ygxB (Uncharacterized protein YgxB) in Bacillus subtilis [P37874]

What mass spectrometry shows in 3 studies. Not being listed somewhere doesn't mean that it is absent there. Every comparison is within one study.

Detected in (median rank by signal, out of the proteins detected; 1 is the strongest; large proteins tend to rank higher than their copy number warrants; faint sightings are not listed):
- pellicle biofilm — no. 1200 of 2500 (1 study)

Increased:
- Bacillus subtilis PY79 wild-type cells; 3% ethanol (60 min) vs untreated: quantified only in WT ethanol (n=3)
- Bacillus subtilis PY79 cells with stop codons in rsbRA and rsbS and deletion of other stressosome components; 3% ethanol (60 min) vs untreated, in rsbRA/rsbS stop-codon strain: quantified only in Stop ethanol (n=3)
- Bacillus subtilis cultures grown in LB medium at 37 °C; 15 min at 54 °C vs before heat shock, wild type: 6.4x (n=3)

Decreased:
- pellicle biofilm of Bacillus subtilis NCIB 3610; 20 h vs 8 h of biofilm growth: 63x (n=3)
- pellicle biofilm of Bacillus subtilis NCIB 3610; 32 h vs 8 h of biofilm growth: 22x (n=3)